# NACA (NAC-A/B domain-containing protein) in Equus caballus [F7DRP9]

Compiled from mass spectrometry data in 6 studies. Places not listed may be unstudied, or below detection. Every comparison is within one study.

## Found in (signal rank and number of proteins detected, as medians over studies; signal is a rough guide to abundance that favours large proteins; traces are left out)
  superficial digital flexor tendon: no. 700 of 4600 (1 study)
  deep digital flexor tendon: no. 910 of 3900 (1 study)
  common digital extensor tendon: no. 980 of 3800 (1 study)
  articular cartilage: no. 860 of 3000 (1 study)
  left ventricle: no. 1000 of 3600 (2 studies, 640 to 1400)
  right atrium: no. 1100 of 3900 (2 studies, 770 to 1500)
  dental pulp: no. 590 of 880 (1 study)
  right ventricle: no. 1400 of 4600 (1 study)
  left atrium: no. 1200 of 3100 (3 studies, 750 to 1500)

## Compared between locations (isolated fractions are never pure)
  superficial digital flexor tendon vs common digital extensor tendon [Equus caballus]: 1.7x higher (n=19)